VIT_17s0000g05030 UDP-arabinopyranose mutase, Vitis vinifera [F6GTE2]

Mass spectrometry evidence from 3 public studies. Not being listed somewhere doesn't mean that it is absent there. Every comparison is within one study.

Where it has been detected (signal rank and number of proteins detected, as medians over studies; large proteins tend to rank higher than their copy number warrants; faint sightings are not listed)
  berry mesocarp | rank 160 of 1400 (1 study)
  berry skin | rank 210 of 1000 (1 study)
  young leaf | rank 390 of 2400 (1 study)
  young leaf (Vitis vinifera with Grapevine red blotch virus) | rank 390 of 2400 (1 study)
  berry skin (Vitis vinifera with Vitis berlandieri with Vitis riparia) | rank 330 of 1000 (1 study)
  leaf petiole (Vitis vinifera with Grapevine red blotch virus) | rank 720 of 4000 (1 study)
  leaf petiole | rank 1000 of 3900 (1 study)
  berry skin (Vitis vinifera with Vitis labrusca) | rank 550 of 820 (1 study)
  leaf (Vitis vinifera with Grapevine red blotch virus) | rank 1200 of 3000 (1 study)
  leaf | rank 1200 of 2900 (1 study)